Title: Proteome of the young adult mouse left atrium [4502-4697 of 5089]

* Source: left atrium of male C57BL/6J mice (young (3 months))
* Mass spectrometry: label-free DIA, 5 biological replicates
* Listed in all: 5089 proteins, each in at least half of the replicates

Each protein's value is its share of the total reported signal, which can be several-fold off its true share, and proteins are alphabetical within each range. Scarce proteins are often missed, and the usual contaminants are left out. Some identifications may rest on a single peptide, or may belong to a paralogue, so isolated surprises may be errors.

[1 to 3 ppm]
* Acsm3
* Adap2
* Adck5
* Adcy9
* Adgrf5
* Agap3
* Agtpbp1
* Alpk2
* Ampd2
* Angpt1
* Ano6
* Ap3s2
* Arhgef18
* Arhgef40
* Arl5a
* Atg101
* Atp5mc1
* Atp6v0a2
* Aven
* Baiap2
* Bcr
* C2cd2l
* C9orf72
* Camsap1
* Casp12
* Casp3
* Cc2d1a
* Cd34
* Cdc40
* Ces1f
* Chdh
* Cirbp
* Clip4
* Cox4i2
* Crispld2
* Crybg3
* Cstb
* Ctif
* Cttnbp2nl
* Ctu2
* Cwf19l1
* Cyb5d2
* Dbh
* Dcaf7
* Ddi2
* Ddx28
* Ddx56
* Dennd1b
* Dgka
* Dhfr
* Dnttip1
* Dock2
* Dop1b
* Dpyd
* Efr3b
* Eif2b2
* Eif4e3
* Elp2
* Elp6
* Exosc2
* Fam120b
* Fam3a
* Fam76a
* Fhip2a
* Fkbp1a
* Fnbp1l
* Frmd4a
* Gas7
* Ggt5
* Gimap8
* Gosr1
* Gpsm1
* Gtpbp10
* Gtpbp2
* Heatr5a
* Inpp5d
* Inpp5j
* Ints3
* Ints7
* Irag1
* Irf3
* Irs1
* Itch
* Itm2c
* Itpr2
* Katna1
* Kct2
* Kdm3b
* Kdr
* Khnyn
* Klhdc7a
* Lamtor1
* Maco1
* Magi3
* Med1
* Mettl16
* Mib1
* Mknk1
* Mov10
* Mrpl51
* Mrto4
* Msh6
* Msl1
* Mterf4
* Mthfd1l
* Mtmr9
* Mtus1
* Mycbp2
* Myct1
* Myo1e
* Ncor2
* Nelfcd
* Neo1
* Neu3
* Nf1
* Nmd3
* Npc2
* Nsmce1
* Nsun6
* Ocrl
* Ormdl2
* P2ry1
* Papola
* Pcyox1l
* Pes1
* Pex1
* Pip4p1
* Pkd2
* Plcd3
* Plcxd3
* Ppp3r1
* Prkch
* Prr14
* Prune1
* Psmb9
* Ptk2b
* Ptp4a3
* Ptpn3
* Pwp2
* Qtrt1
* Rbbp5
* Rbbp6
* Rfc3
* Rfc4
* Rgl3
* Rgs12
* Rgs3
* Rictor
* Rit1
* Rnf166
* Romo1
* Rps6kb1
* Rsrp1
* S1pr1
* Sap130
* Sash1
* Sdsl
* Selenom
* Septin10
* Setd4
* Sgpl1
* Shank3
* Shroom2
* Slc12a9
* Smg7
* Smpd3
* Snap91
* Snx14
* Sorcs2
* Sp1
* Sp110
* Ssc5d
* Sulf2
* Tbc1d10a
* Tceal5/Tceal3
* Tcn2
* Tgfbrap1
* Thg1l
* Tmbim6
* Tmem53
* Tmod2
* Tnfaip2
* Trir
* Trrap
* Trub2
* Tsc1
* Tspan4
* Tyk2
* Uchl1
* Ulk1
* Vps37b
* Wdfy3
* Wwp1
* Zc3h11a
* Znf667
* Znfx1